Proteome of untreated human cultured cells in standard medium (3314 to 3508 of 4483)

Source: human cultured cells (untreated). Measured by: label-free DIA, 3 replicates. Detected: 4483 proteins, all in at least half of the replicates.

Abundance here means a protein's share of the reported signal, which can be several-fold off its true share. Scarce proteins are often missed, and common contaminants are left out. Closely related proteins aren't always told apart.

Putative E3 ubiquitin-protein ligase UBR7 (UBR7): 31 ppm; Kinetochore protein Spc25 (SPC25): 31 ppm; RNA-binding protein 33 (RBM33): 30 ppm; N-alpha-acetyltransferase 40 (NAA40): 30 ppm; Dihydroorotate dehydrogenase (quinone), mitochondrial (DHODH): 30 ppm; E3 ubiquitin-protein ligase CBL (CBL): 30 ppm; WD repeat-containing protein 41 (WDR41): 30 ppm; Cell growth-regulating nucleolar protein (LYAR): 30 ppm; Calcineurin subunit B type 1 (PPP3R1): 30 ppm; Vacuolar protein sorting-associated protein 16 homolog (VPS16): 30 ppm; Pre-mRNA-splicing factor ATP-dependent RNA helicase PRP16 (DHX38): 30 ppm; NAD-capped RNA hydrolase NUDT12 (NUDT12): 30 ppm; 1-acyl-sn-glycerol-3-phosphate acyltransferase alpha (AGPAT1): 30 ppm; SRSF protein kinase 2 (SRPK2): 30 ppm; Phosphatidylglycerophosphatase and protein-tyrosine phosphatase 1 (PTPMT1): 30 ppm; Secernin-2 (SCRN2): 30 ppm; Focal adhesion kinase 1 (PTK2): 30 ppm; Histone-lysine N-methyltransferase SETD7 (SETD7): 30 ppm; Leukocyte elastase inhibitor (SERPINB1): 30 ppm; Ribosomal L1 domain-containing protein 1 (RSL1D1): 30 ppm.
Sphingolipid delta(4)-desaturase DES1 (DEGS1): 30 ppm; RB1-inducible coiled-coil protein 1 (RB1CC1): 30 ppm; Endoplasmic reticulum-Golgi intermediate compartment protein 2 (ERGIC2): 30 ppm; Nucleolar protein 11 (NOL11): 30 ppm; SWI/SNF-related matrix-associated actin-dependent regulator of chromatin subfamily E member 1 (SMARCE1): 30 ppm; Cellular retinoic acid-binding protein 2 (CRABP2): 30 ppm; Phosducin-like protein (PDCL): 30 ppm; Ethanolamine-phosphate cytidylyltransferase (PCYT2): 30 ppm; Ribosome quality control complex subunit NEMF (NEMF): 30 ppm; Peripheral plasma membrane protein CASK (CASK): 30 ppm; Vacuolar protein sorting-associated protein 53 homolog (VPS53): 30 ppm; Endoplasmic reticulum-Golgi intermediate compartment protein 3 (ERGIC3): 30 ppm; Acid ceramidase (ASAH1): 30 ppm; Katanin p80 WD40 repeat-containing subunit B1 (KATNB1): 30 ppm; WD repeat-containing protein 70 (WDR70): 30 ppm; Ubiquitin carboxyl-terminal hydrolase 48 (USP48): 30 ppm; WD repeat and FYVE domain-containing protein 1 (WDFY1): 30 ppm; Tetratricopeptide repeat protein 28 (TTC28): 30 ppm; Protein FAM118B (FAM118B): 30 ppm; Serine/threonine-protein kinase MRCK alpha (CDC42BPA): 30 ppm.
Guanine nucleotide-binding protein G(q) subunit alpha (GNAQ): 30 ppm; Neutral cholesterol ester hydrolase 1 (NCEH1): 30 ppm; Alpha-parvin (PARVA): 30 ppm; 5-cytosine rRNA methyltransferase NSUN4 (NSUN4): 30 ppm; Cytoplasmic 60S subunit biogenesis factor ZNF622 (ZNF622): 30 ppm; Microfibrillar-associated protein 1 (MFAP1): 30 ppm; EKC/KEOPS complex subunit TPRKB (TPRKB): 30 ppm; ATPase family gene 2 protein homolog B (AFG2B): 29 ppm; Sperm-associated antigen 5 (SPAG5): 29 ppm; Golgi phosphoprotein 3-like (GOLPH3L): 29 ppm; Peroxiredoxin-like 2A (PRXL2A): 29 ppm; EKC/KEOPS complex subunit GON7 (GON7): 29 ppm; Centrosomal protein of 97 kDa (CEP97): 29 ppm; Proton-coupled zinc antiporter SLC30A1 (SLC30A1): 29 ppm; Pericentrin (PCNT): 29 ppm; Protein BUD31 homolog (BUD31): 29 ppm; Ashwin (C2orf49): 29 ppm; Endoplasmic reticulum transmembrane helix translocase (ATP13A1): 29 ppm; Zinc finger FYVE domain-containing protein 16 (ZFYVE16): 29 ppm; Integrator complex subunit 3 (INTS3): 29 ppm.
U3 small nucleolar RNA-associated protein 25 homolog (UTP25): 29 ppm; Trimethyllysine dioxygenase, mitochondrial (TMLHE): 29 ppm; RAF proto-oncogene serine/threonine-protein kinase (RAF1): 29 ppm; Leucine zipper protein 1 (LUZP1): 29 ppm; Ubiquitin carboxyl-terminal hydrolase 47 (USP47): 29 ppm; Zinc finger HIT domain-containing protein 2 (ZNHIT2): 29 ppm; Ubiquitin-protein ligase E3A (UBE3A): 29 ppm; HAUS augmin-like complex subunit 4 (HAUS4): 29 ppm; Serine/threonine-protein kinase Chk1 (CHEK1): 29 ppm; Replication termination factor 2 (RTF2): 29 ppm; Lysophosphatidylcholine acyltransferase 2 (LPCAT2): 29 ppm; Malonate--CoA ligase ACSF3, mitochondrial (ACSF3): 29 ppm; Nuclear respiratory factor 1 (NRF1): 29 ppm; Mediator of RNA polymerase II transcription subunit 20 (MED20): 29 ppm; Unconventional myosin-Ie (MYO1E): 29 ppm; Tether containing UBX domain for GLUT4 (ASPSCR1): 29 ppm; RNA-binding motif protein, X-linked 2 (RBMX2): 29 ppm; Conserved oligomeric Golgi complex subunit 6 (COG6): 29 ppm; RWD domain-containing protein 4 (RWDD4): 28 ppm; Bis(5'-nucleosyl)-tetraphosphatase [asymmetrical] (NUDT2): 28 ppm.
Ras-related protein R-Ras2 (RRAS2): 28 ppm; Biogenesis of lysosome-related organelles complex 1 subunit 1 (BLOC1S1): 28 ppm; NPC intracellular cholesterol transporter 1 (NPC1): 28 ppm; Splicing regulatory glutamine/lysine-rich protein 1 (SREK1): 28 ppm; Ras-related protein Rap-2b (RAP2B): 28 ppm; Soluble lamin-associated protein of 75 kDa (FAM169A): 28 ppm; Quinone oxidoreductase-like protein 1 (CRYZL1): 28 ppm; 2-(3-amino-3-carboxypropyl)histidine synthase subunit 2 (DPH2): 28 ppm; Phosphatidylserine decarboxylase proenzyme, mitochondrial (PISD): 28 ppm; [Pyruvate dehydrogenase (acetyl-transferring)] kinase isozyme 1, mitochondrial (PDK1): 28 ppm; Death domain-associated protein 6 (DAXX): 28 ppm; Calcium/calmodulin-dependent protein kinase type 1 (CAMK1): 28 ppm; Mediator of RNA polymerase II transcription subunit 16 (MED16): 28 ppm; Mediator of RNA polymerase II transcription subunit 15 (MED15): 28 ppm; Protein timeless homolog (TIMELESS): 28 ppm; Integrator complex subunit 11 (INTS11): 28 ppm; G patch domain-containing protein 4 (GPATCH4): 28 ppm; Integrator complex subunit 13 (INTS13): 28 ppm; Protein transport protein Sec24D (SEC24D): 28 ppm; NADH dehydrogenase [ubiquinone] 1 beta subcomplex subunit 5, mitochondrial (NDUFB5): 28 ppm.
Peptidyl-prolyl cis-trans isomerase E (PPIE): 28 ppm; Nuclear receptor 2C2-associated protein (NR2C2AP): 28 ppm; Condensin-2 complex subunit D3 (NCAPD3): 28 ppm; Exonuclease 3'-5' domain-containing protein 2 (EXD2): 28 ppm; UDP-N-acetylglucosamine--dolichyl-phosphate N-acetylglucosaminephosphotransferase (DPAGT1): 28 ppm; mRNA-decapping enzyme 1A (DCP1A): 28 ppm; Integrator complex subunit 1 (INTS1): 28 ppm; SLIT-ROBO Rho GTPase-activating protein 2 (SRGAP2): 28 ppm; Bromodomain-containing protein 2 (BRD2): 28 ppm; Serine/threonine-protein phosphatase 4 regulatory subunit 1 (PPP4R1): 28 ppm; KRR1 small subunit processome component homolog (KRR1): 28 ppm; Protein YIPF6 (YIPF6): 28 ppm; Peroxisomal biogenesis factor 3 (PEX3): 28 ppm; E3 ubiquitin-protein ligase ARIH2 (ARIH2): 28 ppm; Ankyrin repeat and SOCS box protein 6 (ASB6): 28 ppm; Coiled-coil domain-containing protein 97 (CCDC97): 27 ppm; Probable ATP-dependent RNA helicase DHX40 (DHX40): 27 ppm; Methionine synthase (MTR): 27 ppm; TBC1 domain family member 9B (TBC1D9B): 27 ppm; G2/mitotic-specific cyclin-B2 (CCNB2): 27 ppm.
Torsin-1A (TOR1A): 27 ppm; Chromosome transmission fidelity protein 18 homolog (CHTF18): 27 ppm; Partitioning defective 6 homolog beta (PARD6B): 27 ppm; Calmodulin-regulated spectrin-associated protein 3 (CAMSAP3): 27 ppm; Tyrosyl-DNA phosphodiesterase 1 (TDP1): 27 ppm; Integrin alpha-5 (ITGA5): 27 ppm; Nuclear factor NF-kappa-B p105 subunit (NFKB1): 27 ppm; Nuclear pore complex protein Nup133 (NUP133): 27 ppm; Required for meiotic nuclear division protein 1 homolog (RMND1): 27 ppm; Guanosine-3',5'-bis(diphosphate) 3'-pyrophosphohydrolase MESH1 (HDDC3): 27 ppm; TRAF2 and NCK-interacting protein kinase (TNIK): 27 ppm; DnaJ homolog subfamily C member 5 (DNAJC5): 27 ppm; Dual specificity mitogen-activated protein kinase kinase 6 (MAP2K6): 27 ppm; Wolframin (WFS1): 27 ppm; Pleckstrin homology domain-containing family A member 5 (PLEKHA5): 27 ppm; Alanine aminotransferase 2 (GPT2): 27 ppm; [Pyruvate dehydrogenase [acetyl-transferring]]-phosphatase 1, mitochondrial (PDP1): 27 ppm; ATP-dependent RNA helicase DDX18 (DDX18): 27 ppm; Serine/threonine-protein kinase 11-interacting protein (STK11IP): 27 ppm; Serine/threonine-protein kinase MRCK beta (CDC42BPB): 27 ppm.
Neuroplastin (NPTN): 27 ppm; Lys-63-specific deubiquitinase BRCC36 (BRCC3): 27 ppm; Tyrosine-protein phosphatase non-receptor type 23 (PTPN23): 27 ppm; Cytosolic carboxypeptidase 1 (AGTPBP1): 27 ppm; Citron rho-interacting serine/threonine kinase (CIT): 27 ppm; Ras GTPase-activating-like protein IQGAP2 (IQGAP2): 27 ppm; Syntaxin-10 (STX10): 27 ppm; Nesprin-2 (SYNE2): 27 ppm; Serine/threonine-protein phosphatase 2A 56 kDa regulatory subunit epsilon isoform (PPP2R5E): 27 ppm; BAR/IMD domain-containing adapter protein 2-like 1 (BAIAP2L1): 27 ppm; Cytoplasmic tRNA 2-thiolation protein 1 (CTU1): 27 ppm; DNA-directed RNA polymerase I subunit RPA1 (POLR1A): 27 ppm; Carbamoyl-phosphate synthase [ammonia], mitochondrial (CPS1): 27 ppm; Interleukin-1 receptor-associated kinase 1 (IRAK1): 27 ppm; Coiled-coil domain-containing protein 137 (CCDC137): 27 ppm; CDGSH iron-sulfur domain-containing protein 1 (CISD1): 27 ppm; TOX high mobility group box family member 4 (TOX4): 27 ppm; Phosphatidylinositol 3-kinase catalytic subunit type 3 (PIK3C3): 27 ppm; MAP7 domain-containing protein 1 (MAP7D1): 27 ppm; Sodium-coupled neutral amino acid symporter 1 (SLC38A1): 27 ppm.
Alpha-globin transcription factor CP2 (TFCP2): 26 ppm; Kinesin-like protein KIF1B (KIF1B): 26 ppm; Mitochondrial mRNA pseudouridine synthase RPUSD3 (RPUSD3): 26 ppm; Small kinetochore-associated protein (KNSTRN): 26 ppm; Mitotic checkpoint serine/threonine-protein kinase BUB1 beta (BUB1B): 26 ppm; Coiled-coil and C2 domain containing 1B (CC2D1B): 26 ppm; Protein zwilch homolog (ZWILCH): 26 ppm; DNA-directed RNA polymerase II subunit RPB7 (POLR2G): 26 ppm; E3 ubiquitin-protein ligase (TRIP12): 26 ppm; Protein diaphanous homolog 3 (DIAPH3): 26 ppm; Serine protease HTRA2, mitochondrial (HTRA2): 26 ppm; Alpha-catulin (CTNNAL1): 26 ppm; E3 ubiquitin-protein ligase UHRF1 (UHRF1): 26 ppm; Zinc finger protein 143 (ZNF143): 26 ppm; MICOS complex subunit MIC13 (MICOS13): 26 ppm; Ubiquitin-conjugating enzyme E2 E2 (UBE2E2): 26 ppm; Striatin-4 (STRN4): 26 ppm; Transformation/transcription domain associated protein (TRRAP): 26 ppm; THO complex subunit 1 (THOC1): 26 ppm; Protoporphyrinogen oxidase (PPOX): 26 ppm.
Mediator of RNA polymerase II transcription subunit 4 (MED4): 26 ppm; Abasic site processing protein HMCES (HMCES): 26 ppm; Kelch-like ECH-associated protein 1 (KEAP1): 26 ppm; Epimerase family protein SDR39U1 (SDR39U1): 26 ppm; Translocating chain-associated membrane protein 1 (TRAM1): 26 ppm; Eukaryotic translation initiation factor 4 gamma 3 (EIF4G3): 26 ppm; REST corepressor 1 (RCOR1): 26 ppm; N-acetyl-D-glucosamine kinase (NAGK): 26 ppm; Phosphodiesterase 4D interacting protein (PDE4DIP): 26 ppm; Protein odr-4 homolog (ODR4): 26 ppm; Serine/threonine-protein kinase 10 (STK10): 26 ppm; tRNA-dihydrouridine(20) synthase [NAD(P)+]-like (DUS2): 26 ppm; Carnitine O-acetyltransferase (CRAT): 26 ppm; Torsin-3A (TOR3A): 26 ppm; Lysosomal alpha-mannosidase (MAN2B1): 26 ppm.